## Myeloid-specific peroxidase (mpx) in Danio rerio [A0A8M1P4H4]

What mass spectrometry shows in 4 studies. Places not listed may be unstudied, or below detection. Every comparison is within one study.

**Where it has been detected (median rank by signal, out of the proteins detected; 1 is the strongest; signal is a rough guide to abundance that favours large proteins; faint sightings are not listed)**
- gastrointestinal tract  rank 960 of 1700 (1 study)
- larval trunk  rank 1800 of 5700 (1 study)
- larva  rank 2600 of 6000 (1 study)
- embryo  rank 3100 of 7700 (1 study)